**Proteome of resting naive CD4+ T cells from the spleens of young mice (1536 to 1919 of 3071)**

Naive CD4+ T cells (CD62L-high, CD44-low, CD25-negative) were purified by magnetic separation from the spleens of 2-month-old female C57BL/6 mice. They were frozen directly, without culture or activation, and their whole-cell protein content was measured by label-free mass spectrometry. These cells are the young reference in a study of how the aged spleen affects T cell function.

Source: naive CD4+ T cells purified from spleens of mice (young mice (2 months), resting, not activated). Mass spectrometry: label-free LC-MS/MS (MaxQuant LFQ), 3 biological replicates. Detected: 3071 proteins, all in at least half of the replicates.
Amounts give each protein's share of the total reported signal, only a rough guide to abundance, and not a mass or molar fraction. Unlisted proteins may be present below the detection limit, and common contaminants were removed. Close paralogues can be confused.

1536. N-alpha-acetyltransferase 50 (Naa50); 39 ppm
1537. Nesprin-2 (Syne2); 39 ppm
1538. U3 small nucleolar RNA-associated protein 18 homolog (Utp18); 39 ppm
1539. Protein disulfide-isomerase TMX3 (Tmx3); 39 ppm
1540. ArhGAP9 (Arhgap9); 39 ppm
1541. Guanine nucleotide-binding protein subunit alpha-13 (Gna13); 39 ppm
1542. NADH dehydrogenase [ubiquinone] 1 alpha subcomplex subunit 6 (Ndufa6); 38 ppm
1543. Protein BRICK1 (Brk1); 38 ppm
1544. Exosome complex component RRP43 (Exosc8); 38 ppm
1545. Hepatoma-derived growth factor-related protein 2 (Hdgfl2); 38 ppm
1546. DnaJ homolog subfamily B member 11 (Dnajb11); 38 ppm
1547. Cytochrome c oxidase subunit 7A2, mitochondrial (Cox7a2); 38 ppm
1548. Endoplasmic reticulum transmembrane helix translocase (Atp13a1); 38 ppm
1549. General transcription factor IIF subunit 1 (Gtf2f1); 38 ppm
1550. PDZ and LIM domain protein 5 (Pdlim5); 38 ppm
1551. Isoaspartyl peptidase/L-asparaginase (Asrgl1); 38 ppm
1552. Thioredoxin-related transmembrane protein 1 (Tmx1); 38 ppm
1553. Predicted pseudogene 9774 OS (Gm9774); 38 ppm
1554. Cleavage stimulation factor subunit 1 (Cstf1); 38 ppm
1555. Inorganic pyrophosphatase 2, mitochondrial (Ppa2); 38 ppm
1556. Serine hydroxymethyltransferase, cytosolic (Shmt1); 38 ppm
1557. E3 ubiquitin-protein ligase ARIH1 (Arih1); 38 ppm
1558. Alpha-ketoglutarate dehydrogenase component 4 (Kgd4); 38 ppm
1559. Nuclear inhibitor of protein phosphatase 1 (Ppp1r8); 38 ppm
1560. Large ribosomal subunit protein bL12m (Mrpl12); 38 ppm
1561. Runt-related transcription factor 1 (Runx1); 38 ppm
1562. RNA-binding protein 28 (Rbm28); 37 ppm
1563. Nuclear factor NF-kappa-B p100 subunit (Nfkb2); 37 ppm
1564. Transportin-3 (Tnpo3); 37 ppm
1565. Tubulin alpha-1A chain (Tuba1a); 37 ppm
1566. Dystonin (Dst); 37 ppm
1567. Ribosomal protein S6 kinase alpha-1 (Rps6ka1); 37 ppm
1568. Crk-like protein (Crkl); 37 ppm
1569. Mitochondrial-processing peptidase subunit alpha (Pmpca); 37 ppm
1570. Ig heavy chain V-III region ABE-47N (P01799); 37 ppm, detected in 2 of 3
1571. Rho family-interacting cell polarization regulator 2 (Ripor2); 37 ppm
1572. Apoptosis regulator BAX (Bax); 37 ppm
1573. Cellular retinoic acid-binding protein 2 (Crabp2); 37 ppm, detected in 2 of 3
1574. RNA-binding protein with serine-rich domain 1 (Rnps1); 37 ppm
1575. Annexin A1 (Anxa1); 37 ppm, detected in 2 of 3
1576. Signal recognition particle receptor subunit beta (Srprb); 37 ppm
1577. Coiled-coil-helix-coiled-coil-helix domain-containing protein 2 (Chchd2); 37 ppm
1578. Protein transport protein Sec61 subunit alpha isoform 1 (Sec61a1); 37 ppm
1579. Deoxynucleotidyltransferase terminal-interacting protein 2 (Dnttip2); 37 ppm
1580. La-related protein 7 (Larp7); 37 ppm
1581. Transformer-2 protein homolog alpha (Tra2a); 37 ppm
1582. Myristoylated alanine-rich C-kinase substrate (Marcks); 37 ppm
1583. Phosphofurin acidic cluster sorting protein 1 (Pacs1); 36 ppm
1584. Polyglutamine-binding protein 1 (Pqbp1); 36 ppm
1585. Argininosuccinate lyase (Asl); 36 ppm
1586. Proteasome assembly chaperone 1 (Psmg1); 36 ppm
1587. Survival of motor neuron-related-splicing factor 30 (Smndc1); 36 ppm
1588. Armadillo repeat-containing protein 10 (Armc10); 36 ppm
1589. Pre-mRNA-splicing factor 38A (Prpf38a); 36 ppm
1590. Reticulon-1 (Rtn1); 36 ppm
1591. Craniofacial development protein 1 (Cfdp1); 36 ppm
1592. MOB-like protein phocein (Mob4); 36 ppm
1593. Dehydrogenase/reductase SDR family member 4 (Dhrs4); 36 ppm
1594. Sec1 family domain-containing protein 1 (Scfd1); 36 ppm
1595. Protein POF1B (Pof1b); 36 ppm, detected in 2 of 3
1596. 26S proteasome non-ATPase regulatory subunit 9 (Psmd9); 36 ppm
1597. NADH dehydrogenase [ubiquinone] 1 subunit C2 (Ndufc2); 36 ppm
1598. Ubiquitin carboxyl-terminal hydrolase 9X (Usp9x); 36 ppm
1599. Nuclear pore complex protein Nup214 (Nup214); 35 ppm
1600. Signal transducer and transcription activator 6 (Stat6); 35 ppm
1601. Histone PARylation factor 1 (Hpf1); 35 ppm
1602. Isocitrate dehydrogenase [NADP] cytoplasmic (Idh1); 35 ppm
1603. Ganglioside GM2 activator (Gm2a); 35 ppm
1604. Esterase OVCA2 (Ovca2); 35 ppm
1605. Tumor protein D54 (Tpd52l2); 35 ppm
1606. NEDD8 ultimate buster 1 (Nub1); 35 ppm
1607. SRSF protein kinase 1 (Srpk1); 35 ppm
1608. Coatomer subunit zeta-1 (Copz1); 35 ppm
1609. Serine/threonine-protein phosphatase 2A 56 kDa regulatory subunit OS (Ppp2r5d); 35 ppm
1610. Forkhead box protein P1 (Foxp1); 35 ppm
1611. Prefoldin subunit 3 (Vbp1); 35 ppm
1612. Tetratricopeptide repeat protein 27 (Ttc27); 35 ppm, detected in 2 of 3
1613. Carabin (Tbc1d10c); 35 ppm
1614. Dynein, axonemal, heavy chain 14 OS (Dnah14); 35 ppm, detected in 2 of 3
1615. Protein PBDC1 (Pbdc1); 35 ppm
1616. Xaa-Pro aminopeptidase 1 (Xpnpep1); 34 ppm
1617. Coiled-coil domain-containing protein 88B (Ccdc88b); 34 ppm
1618. 28S rRNA (cytosine-C(5))-methyltransferase (Nop2); 34 ppm
1619. Pre-mRNA 3'-end-processing factor FIP1 (Fip1l1); 34 ppm
1620. Exosome complex component RRP4 (Exosc2); 34 ppm
1621. Probable ATP-dependent RNA helicase DDX27 (Ddx27); 34 ppm
1622. Nucleoporin SEH1 (Seh1l); 34 ppm
1623. NADH dehydrogenase [ubiquinone] 1 beta subcomplex subunit 9 (Ndufb9); 34 ppm
1624. Mitochondrial import inner membrane translocase subunit TIM50 (Timm50); 34 ppm
1625. Lipoamide acyltransferase component of branched-chain alpha-keto acid dehydrogenase complex, mitochondrial (Dbt); 34 ppm
1626. SEC23-interacting protein (Sec23ip); 34 ppm
1627. Transducin beta-like protein 3 (Tbl3); 34 ppm
1628. Protein NipSnap homolog 2 (Nipsnap2); 34 ppm
1629. Sphingosine-1-phosphate lyase 1 (Sgpl1); 34 ppm
1630. 3'(2'),5'-bisphosphate nucleotidase 1 (Bpnt1); 34 ppm
1631. Aflatoxin B1 aldehyde reductase member 2 (Akr7a2); 34 ppm
1632. Protein AATF (Aatf); 34 ppm
1633. CDKN2A-interacting protein (Cdkn2aip); 34 ppm
1634. Nucleolar protein 6 (Nol6); 34 ppm
1635. Ribosomal RNA small subunit methyltransferase NEP1 (Emg1); 33 ppm
1636. NADH dehydrogenase [ubiquinone] flavoprotein 2, mitochondrial (Ndufv2); 33 ppm
1637. Cyclin-dependent kinase 6 (Cdk6); 33 ppm
1638. WD repeat-containing protein 18 (Wdr18); 33 ppm
1639. Sorting nexin-6 (Snx6); 33 ppm
1640. NADH dehydrogenase [ubiquinone] 1 beta subcomplex subunit 7 (Ndufb7); 33 ppm
1641. Dolichol-phosphate mannosyltransferase subunit 1 (Dpm1); 33 ppm
1642. Small glutamine-rich tetratricopeptide repeat-containing protein alpha (Sgta); 33 ppm
1643. Ribosomal protein eL22-like 1 (Rpl22l1); 33 ppm
1644. Signal recognition particle 14 kDa protein (Srp14); 33 ppm
1645. Acetyl-CoA acetyltransferase, cytosolic (Acat2); 33 ppm
1646. Leupaxin (Lpxn); 33 ppm
1647. Pre-mRNA-splicing regulator WTAP (Wtap); 33 ppm
1648. Oxysterol-binding protein-related protein 8 (Osbpl8); 33 ppm
1649. Malignant T-cell-amplified sequence 1 (Mcts1); 33 ppm
1650. Tyrosine-protein phosphatase non-receptor type 11 (Ptpn11); 33 ppm
1651. Secretory carrier-associated membrane protein 3 (Scamp3); 33 ppm
1652. Ras-related protein Rab-8B (Rab8b); 33 ppm
1653. Actin-histidine N-methyltransferase (Setd3); 33 ppm
1654. Utrophin OS (Utrn); 32 ppm
1655. Leukocyte surface antigen CD47 (Cd47); 32 ppm
1656. Heterogeneous nuclear ribonucleoprotein H3 OS (Hnrnph3); 32 ppm
1657. ATP synthase F(0) complex subunit j, mitochondrial (Atp5mj); 32 ppm
1658. Propionyl-CoA carboxylase beta chain, mitochondrial (Pccb); 32 ppm
1659. Dynein light chain 1, cytoplasmic (Dynll1); 32 ppm
1660. Translocon-associated protein subunit delta (Ssr4); 32 ppm
1661. NADH dehydrogenase [ubiquinone] 1 alpha subcomplex subunit 11 (Ndufa11); 32 ppm
1662. NEDD8-activating enzyme E1 regulatory subunit (Nae1); 32 ppm
1663. Mitochondrial import inner membrane translocase subunit TIM44 (Timm44); 32 ppm
1664. Mitochondrial import receptor subunit TOM40 homolog (Tomm40); 32 ppm
1665. Small COPII coat GTPase SAR1B (Sar1b); 32 ppm
1666. Ras-related protein Rab-27A (Rab27a); 32 ppm
1667. Ubiquitin conjugation factor E4 B (Ube4b); 32 ppm
1668. Aldehyde dehydrogenase family 3 member A2 (Aldh3a2); 32 ppm
1669. 1-phosphatidylinositol 4,5-bisphosphate phosphodiesterase gamma-1 (Plcg1); 31 ppm
1670. Nucleolar protein 9 (Nop9); 31 ppm
1671. Paired amphipathic helix protein Sin3a (Sin3a); 31 ppm
1672. Peripheral-type benzodiazepine receptor-associated protein 1 (Tspoap1); 31 ppm
1673. Coiled-coil and C2 domain-containing protein 1B (Cc2d1b); 31 ppm
1674. DNA-directed RNA polymerase II subunit RPB3 (Polr2c); 31 ppm
1675. Serine/threonine-protein kinase PRP4 homolog (Prp4k); 31 ppm
1676. Protein LSM14 homolog A (Lsm14a); 31 ppm
1677. D-aminoacyl-tRNA deacylase 1 (Dtd1); 31 ppm
1678. LIM and senescent cell antigen-like-containing domain protein 1 (Lims1); 31 ppm
1679. Transcription initiation factor IIB (Gtf2b); 31 ppm
1680. Nucleoporin NUP35 (Nup35); 31 ppm
1681. Deoxyguanosine kinase, mitochondrial (Dguok); 31 ppm
1682. WD repeat domain 36 (Wdr36); 31 ppm
1683. Platelet-activating factor acetylhydrolase IB subunit alpha2 (Pafah1b2); 30 ppm
1684. Polycomb protein EED (Eed); 30 ppm
1685. Voltage-gated monoatomic cation channel TMEM109 (Tmem109); 30 ppm
1686. Dynein light chain roadblock-type 1 (Dynlrb1); 30 ppm
1687. T-lymphocyte surface antigen Ly-9 (Ly9); 30 ppm
1688. Gamma-glutamylcyclotransferase (Ggct); 30 ppm
1689. Caspase-6 (Casp6); 30 ppm
1690. Tectonin beta-propeller repeat-containing protein 1 (Tecpr1); 30 ppm
1691. NADH dehydrogenase [ubiquinone] iron-sulfur protein 7, mitochondrial (Ndufs7); 30 ppm
1692. Ferritin heavy chain (Fth1); 30 ppm
1693. Metastasis-associated protein MTA3 (Mta3); 30 ppm
1694. NIF3-like protein 1 (Nif3l1); 30 ppm
1695. Lymphoid enhancer-binding factor 1 (Lef1); 30 ppm
1696. Nuclear pore complex protein Nup107 (Nup107); 30 ppm
1697. Ubiquitin-like modifier-activating enzyme 7 (Uba7); 30 ppm
1698. Cytoplasmic dynein 1 intermediate chain 2 (Dync1i2); 30 ppm
1699. Bcl-2-like protein 13 (Bcl2l13); 30 ppm
1700. AP-3 complex subunit beta-1 (Ap3b1); 30 ppm
1701. Nuclear pore complex protein Nup88 (Nup88); 30 ppm
1702. Deaminated glutathione amidase (Nit1); 30 ppm
1703. Persulfide dioxygenase ETHE1, mitochondrial (Ethe1); 30 ppm
1704. Macrophage-expressed gene 1 protein (Mpeg1); 30 ppm
1705. Exosome complex component RRP41 (Exosc4); 30 ppm
1706. Protein unc-13 homolog D (Unc13d); 30 ppm
1707. Mannose-1-phosphate guanylyltransferase catalytic subunit beta (Gmppb); 30 ppm
1708. GPI-anchor transamidase component PIGS (Pigs); 30 ppm
1709. Acyl-coenzyme A thioesterase 13 (Acot13); 29 ppm
1710. Signal recognition particle subunit SRP54 (Srp54); 29 ppm
1711. Large ribosomal subunit protein uL30-like 1 (Rpl7l1); 29 ppm
1712. COP9 signalosome complex subunit 3 (Cops3); 29 ppm
1713. Early endosome antigen 1 (Eea1); 29 ppm, detected in 2 of 3
1714. Phosphatidylinositol 4,5-bisphosphate 3-kinase catalytic subunit delta isoform (Pik3cd); 29 ppm
1715. F-box-like/WD repeat-containing protein TBL1XR1 (Tbl1xr1); 29 ppm
1716. Rho guanine nucleotide exchange factor 2 (Arhgef2); 29 ppm
1717. Guanine nucleotide exchange factor DBS (Mcf2l); 29 ppm
1718. Tumor necrosis factor alpha-induced protein 8 (Tnfaip8); 29 ppm
1719. ATPase GET3 (Get3); 29 ppm
1720. DnaJ homolog subfamily C member 2 (Dnajc2); 29 ppm
1721. Signal recognition particle 9 kDa protein (Srp9); 29 ppm
1722. Cyclin-dependent kinase 11B (Cdk11b); 29 ppm
1723. NADH dehydrogenase [ubiquinone] 1 alpha subcomplex subunit 2 (Ndufa2); 29 ppm
1724. COP9 signalosome complex subunit 5 (Cops5); 29 ppm
1725. Transcriptional regulator ATRX (Atrx); 29 ppm
1726. Zinc finger protein 982 OS (Zfp982); 29 ppm
1727. Low molecular weight phosphotyrosine protein phosphatase (Acp1); 29 ppm
1728. Amidophosphoribosyltransferase (Ppat); 29 ppm
1729. RNA-binding protein 10 (Rbm10); 29 ppm
1730. ADP-ribosylation factor GTPase-activating protein 2 (Arfgap2); 29 ppm
1731. Tubulin gamma-2 chain (Tubg2); 29 ppm
1732. SWI/SNF-related matrix-associated actin-dependent regulator of chromatin subfamily B member 1 (Smarcb1); 29 ppm
1733. Bromodomain-containing protein 2 (Brd2); 29 ppm
1734. Vesicle-associated membrane protein-associated protein B (Vapb); 29 ppm
1735. Hexokinase-2 (Hk2); 29 ppm
1736. Ubiquitin-fold modifier-conjugating enzyme 1 (Ufc1); 29 ppm
1737. Zinc finger protein 512 (Znf512); 29 ppm
1738. Peptidyl-tRNA hydrolase 2, mitochondrial (Ptrh2); 29 ppm
1739. Putative RNA-binding protein Luc7-like 1 (Luc7l); 29 ppm
1740. Nucleoporin NUP188 (Nup188); 28 ppm
1741. UPF0696 protein C11orf68 homolog (Bles03); 28 ppm
1742. PHD-type domain-containing protein OS (Rsf1); 28 ppm
1743. ADP-ribosylation factor 4 (Arf4); 28 ppm
1744. Peptidyl-prolyl cis-trans isomerase F, mitochondrial (Ppif); 28 ppm, detected in 2 of 3
1745. Prefoldin subunit 6 (Pfdn6); 28 ppm
1746. Pyrroline-5-carboxylate reductase 3 (Pycr3); 28 ppm
1747. Ras GTPase-activating protein-binding protein 2 (G3bp2); 28 ppm
1748. Prefoldin subunit 1 (Pfdn1); 28 ppm
1749. Guanine nucleotide-binding protein G(s) subunit alpha isoforms XLas (Gnas); 28 ppm
1750. Ras-related protein Rab-4B (Rab4b); 28 ppm
1751. Ubiquilin-1 (Ubqln1); 28 ppm
1752. Thymocyte nuclear protein 1 (Thyn1); 28 ppm
1753. Phosphomannomutase 2 (Pmm2); 28 ppm, detected in 2 of 3
1754. p21-activated protein kinase-interacting protein 1 (Pak1ip1); 28 ppm
1755. Heat shock 70 kDa protein 1A (Hspa1a); 28 ppm
1756. COP9 signalosome complex subunit 7a (Cops7a); 28 ppm
1757. DNA repair protein RAD50 (Rad50); 28 ppm
1758. UV excision repair protein RAD23 homolog A (Rad23a); 28 ppm
1759. Beta-hexosaminidase subunit alpha (Hexa); 28 ppm
1760. Protein archease (Zbtb8os); 28 ppm
1761. Nuclear cap-binding protein subunit 2 (Ncbp2); 28 ppm
1762. Mitochondrial import receptor subunit TOM22 homolog (Tomm22); 27 ppm
1763. NADH dehydrogenase [ubiquinone] 1 alpha subcomplex subunit 7 (Ndufa7); 27 ppm
1764. Signal peptide peptidase (Hm13); 27 ppm
1765. Protein phosphatase 1B (Ppm1b); 27 ppm
1766. Protein Dr1 (Dr1); 27 ppm
1767. Tumor protein D52 (Tpd52); 27 ppm
1768. E3 ubiquitin-protein ligase RBX1 (Rbx1); 27 ppm
1769. NADH dehydrogenase [ubiquinone] 1 beta subcomplex subunit 1 (Ndufb1); 27 ppm
1770. Translation initiation factor eIF2B subunit beta (Eif2b2); 27 ppm
1771. Endoplasmic reticulum resident protein 29 (Erp29); 27 ppm
1772. 11-beta-hydroxysteroid dehydrogenase 1 (Hsd11b1); 27 ppm
1773. Nuclear respiratory factor 1 (Nrf1); 27 ppm
1774. Inhibitor of nuclear factor kappa-B kinase subunit beta (Ikbkb); 27 ppm
1775. DNA fragmentation factor subunit beta (Dffb); 27 ppm
1776. DNA-directed RNA polymerase II subunit RPB9 (Polr2i); 27 ppm
1777. Dolichyl-diphosphooligosaccharide--protein glycosyltransferase subunit DAD1 (Dad1); 27 ppm
1778. Opioid growth factor receptor (Ogfr); 27 ppm
1779. Large proline-rich protein BAG6 (Bag6); 27 ppm
1780. YTH domain-containing family protein 2 (Ythdf2); 27 ppm
1781. Exportin-5 (Xpo5); 27 ppm
1782. Methionine aminopeptidase 1 (Metap1); 27 ppm
1783. Exosome complex component RRP46 (Exosc5); 26 ppm
1784. Importin subunit alpha-4 (Kpna3); 26 ppm
1785. NADH dehydrogenase [ubiquinone] iron-sulfur protein 8, mitochondrial (Ndufs8); 26 ppm
1786. Glucosamine-6-phosphate deaminase 1 (Gnpda1); 26 ppm
1787. Transmembrane 9 superfamily member 3 (Tm9sf3); 26 ppm
1788. Ubiquitin carboxyl-terminal hydrolase 24 (Usp24); 26 ppm
1789. Lysosome-associated membrane glycoprotein 1 (Lamp1); 26 ppm
1790. Protein NipSnap homolog 1 (Nipsnap1); 26 ppm
1791. Peflin (Pef1); 26 ppm
1792. 5'-AMP-activated protein kinase catalytic subunit alpha-1 (Prkaa1); 26 ppm
1793. Protein LLP homolog (Llph); 26 ppm
1794. SWI/SNF-related matrix-associated actin-dependent regulator of chromatin subfamily A member 2 (Smarca2); 26 ppm
1795. Protein C-ets-1 (Ets1); 26 ppm
1796. Proteasome adapter and scaffold protein ECM29 (Ecpas); 26 ppm
1797. BRISC and BRCA1-A complex member 2 (Babam2); 26 ppm
1798. Peptidyl-prolyl cis-trans isomerase G (Ppig); 26 ppm
1799. Nuclear pore complex protein Nup50 (Nup50); 26 ppm
1800. Methylosome protein WDR77 (Wdr77); 26 ppm
1801. CGG triplet repeat-binding protein 1 (Cggbp1); 26 ppm
1802. Beta-arrestin-2 (Arrb2); 26 ppm
1803. Protein LZIC (Lzic); 26 ppm
1804. Membrane-bound acylglycerophosphatidylinositol O-acyltransferase MBOAT7 (Mboat7); 26 ppm
1805. Isopentenyl-diphosphate Delta-isomerase 1 (Idi1); 25 ppm
1806. Importin-9 (Ipo9); 25 ppm
1807. Isoamyl acetate-hydrolyzing esterase 1 homolog (Iah1); 25 ppm
1808. Importin-4 (Ipo4); 25 ppm
1809. Tyrosine-protein phosphatase non-receptor type 7 (Ptpn7); 25 ppm
1810. Microfibrillar-associated protein 1B (Mfap1b); 25 ppm
1811. Protein kinase C and casein kinase substrate in neurons protein 1 (Pacsin1); 25 ppm
1812. Serine/threonine-protein phosphatase PP1-gamma catalytic subunit (Ppp1cc); 25 ppm
1813. Ras-related protein Rab-35 (Rab35); 25 ppm
1814. Protein phosphatase 1F (Ppm1f); 25 ppm
1815. Cytoskeleton-associated protein 5 (Ckap5); 25 ppm
1816. Histone deacetylase 2 (Hdac2); 25 ppm
1817. Protein arginine N-methyltransferase 5 (Prmt5); 25 ppm
1818. Antithrombin-III (Serpinc1); 25 ppm
1819. Vacuolar protein-sorting-associated protein 25 (Vps25); 25 ppm
1820. Outer mitochondrial transmembrane helix translocase (Atad1); 25 ppm
1821. Cytohesin-1 (Cyth1); 25 ppm
1822. Obscurin (Obscn); 25 ppm
1823. Membrane-associated progesterone receptor component 2 (Pgrmc2); 25 ppm
1824. Zinc finger CCCH domain-containing protein 15 (Zc3h15); 25 ppm
1825. Serine/threonine-protein kinase Nek7 (Nek7); 25 ppm
1826. Protein kinase C eta type (Prkch); 25 ppm
1827. Cytosolic acyl coenzyme A thioester hydrolase (Acot7); 25 ppm
1828. Pre-mRNA-splicing factor RBM22 (Rbm22); 25 ppm
1829. tRNA (guanine(10)-N(2))-methyltransferase TRMT11 (Trmt11); 25 ppm
1830. U3 small nucleolar RNA-associated protein 15 homolog (Utp15); 25 ppm
1831. Parafibromin (Cdc73); 25 ppm
1832. Nuclear protein localization protein 4 homolog (Nploc4); 25 ppm
1833. SRA stem-loop-interacting RNA-binding protein, mitochondrial (Slirp); 25 ppm
1834. Propionyl-CoA carboxylase alpha chain, mitochondrial (Pcca); 25 ppm
1835. Cullin-4B (Cul4b); 25 ppm
1836. Glycerol-3-phosphate phosphatase (Pgp); 25 ppm
1837. Nuclear factor of activated T-cells, cytoplasmic 2 (Nfatc2); 25 ppm
1838. Thioredoxin domain-containing protein 5 (Txndc5); 25 ppm
1839. Zinc finger protein 593 (Znf593); 25 ppm
1840. Phosducin-like protein 3 (Pdcl3); 24 ppm
1841. Guanylate-binding protein 6 (Gbp6); 24 ppm
1842. MKI67 FHA domain-interacting nucleolar phosphoprotein (Nifk); 24 ppm
1843. cAMP-regulated phosphoprotein 19 (Arpp19); 24 ppm
1844. Ribosomal RNA processing protein 1 homolog A (Rrp1); 24 ppm
1845. PCI domain-containing protein 2 (Pcid2); 24 ppm
1846. Zinc finger CCCH domain-containing protein 18 (Zc3h18); 24 ppm
1847. Prefoldin subunit 2 (Pfdn2); 24 ppm
1848. Anamorsin (Ciapin1); 24 ppm
1849. Casein kinase II subunit alpha' (Csnk2a2); 24 ppm
1850. Transcriptional repressor p66 alpha (Gatad2a); 24 ppm
1851. V-type proton ATPase subunit G 1 (Atp6v1g1); 24 ppm
1852. Ferritin light chain 1 (Ftl1); 24 ppm
1853. Ubiquitin-conjugating enzyme E2 variant 2 (Ube2v2); 24 ppm, detected in 2 of 3
1854. Protein phosphatase methylesterase 1 (Ppme1); 24 ppm
1855. mRNA-capping enzyme (Rngtt); 24 ppm
1856. FAS-associated death domain protein (Fadd); 24 ppm
1857. RNA-binding protein 42 (Rbm42); 24 ppm
1858. NADH dehydrogenase [ubiquinone] 1 beta subcomplex subunit 11, mitochondrial (Ndufb11); 24 ppm
1859. NADH dehydrogenase [ubiquinone] iron-sulfur protein 5 (Ndufs5); 24 ppm
1860. Lysine-rich nucleolar protein 1 (Knop1); 24 ppm
1861. Structural maintenance of chromosomes protein 5 (Smc5); 24 ppm, detected in 2 of 3
1862. Sulfide:quinone oxidoreductase, mitochondrial (Sqor); 23 ppm
1863. Periodic tryptophan protein 2 homolog (Pwp2); 23 ppm
1864. Choline transporter-like protein 2 (Slc44a2); 23 ppm
1865. High mobility group nucleosome-binding domain-containing protein 5 (Hmgn5); 23 ppm
1866. E3 ubiquitin-protein ligase HUWE1 (Huwe1); 23 ppm
1867. Ubiquitin-like protein ISG15 (Isg15); 23 ppm
1868. Integrin-linked kinase-associated serine/threonine phosphatase 2C (Ilkap); 23 ppm
1869. Prolyl-tRNA synthetase associated domain-containing protein 1 (Prorsd1); 23 ppm
1870. Cytochrome c oxidase subunit 1 (Mtco1); 23 ppm
1871. Huntingtin-interacting protein K (Hypk); 23 ppm
1872. Proto-oncogene c-Rel (Rel); 23 ppm
1873. CDP-diacylglycerol--inositol 3-phosphatidyltransferase (Cdipt); 23 ppm
1874. THO complex subunit 2 (Thoc2); 23 ppm
1875. General transcription factor IIF subunit 2 (Gtf2f2); 23 ppm
1876. Mitochondrial import receptor subunit TOM5 homolog (Tomm5); 23 ppm
1877. Calcium/calmodulin-dependent protein kinase type IV (Camk4); 23 ppm
1878. Transmembrane emp24 domain-containing protein 2 (Tmed2); 23 ppm
1879. Transcription factor Sp3 (Sp3); 23 ppm
1880. Tubulin beta-2B chain (Tubb2b); 23 ppm
1881. 5'-3' exonuclease PLD3 (Pld3); 23 ppm
1882. Mannose-1-phosphate guanylyltransferase regulatory subunit alpha (Gmppa); 23 ppm
1883. Ribosome-binding protein 1 (Rrbp1); 23 ppm
1884. TIP41-like protein (Tiprl); 23 ppm
1885. NFATC2-interacting protein (Nfatc2ip); 23 ppm
1886. SERPIN domain-containing protein OS (Serpinb9); 23 ppm
1887. ADP-ribosylation factor-like protein 8B (Arl8b); 23 ppm
1888. DnaJ homolog subfamily C member 3 (Dnajc3); 23 ppm
1889. Cleavage stimulation factor subunit 3 (Cstf3); 23 ppm
1890. Formin-binding protein 4 (Fnbp4); 23 ppm
1891. Outer dynein arm-docking complex subunit 2 (Odad2); 23 ppm, detected in 2 of 3
1892. Uroporphyrinogen decarboxylase (Urod); 23 ppm
1893. Ras GTPase-activating-like protein IQGAP2 (Iqgap2); 22 ppm
1894. RNA-binding protein 12 (Rbm12); 22 ppm
1895. RNA polymerase II-associated factor 1 homolog (Paf1); 22 ppm
1896. Amino acid transporter heavy chain SLC3A2 (Slc3a2); 22 ppm
1897. ADP-ribose glycohydrolase MACROD1 (Macrod1); 22 ppm
1898. RNA-binding protein 27 (Rbm27); 22 ppm
1899. Exosome complex component RRP45 (Exosc9); 22 ppm
1900. Lys-63-specific deubiquitinase BRCC36 (Brcc3); 22 ppm
1901. Ras-related protein R-Ras2 (Rras2); 22 ppm
1902. E3 ubiquitin-protein ligase CBL (Cbl); 22 ppm
1903. Endophilin-A2 (Sh3gl1); 22 ppm
1904. Translocation protein SEC62 (Sec62); 22 ppm
1905. Golgi apparatus protein 1 (Glg1); 22 ppm
1906. J domain-containing protein OS (Dnajc13); 22 ppm
1907. WD repeat-containing protein 3 (Wdr3); 22 ppm
1908. Abl interactor 1 (Abi1); 22 ppm
1909. Ubiquitin-like domain-containing protein OS (Gm16381); 22 ppm
1910. MICOS complex subunit Mic27 (Apool); 22 ppm
1911. Centrosomal P4.1-associated protein (Cpap); 22 ppm
1912. Cap-specific mRNA (nucleoside-2'-O-)-methyltransferase 1 (Cmtr1); 22 ppm
1913. Nuclear pore glycoprotein p62 (Nup62); 22 ppm
1914. Reticulon-4 (Rtn4); 22 ppm
1915. E3 ubiquitin-protein ligase PPP1R11 (Ppp1r11); 22 ppm
1916. Stomatin-like protein 2, mitochondrial (Stoml2); 22 ppm
1917. Haloacid dehalogenase-like hydrolase domain-containing protein 2 (Hdhd2); 22 ppm
1918. RNA-binding protein 38 (Rbm38); 21 ppm
1919. U8 snoRNA-decapping enzyme (Nudt16); 21 ppm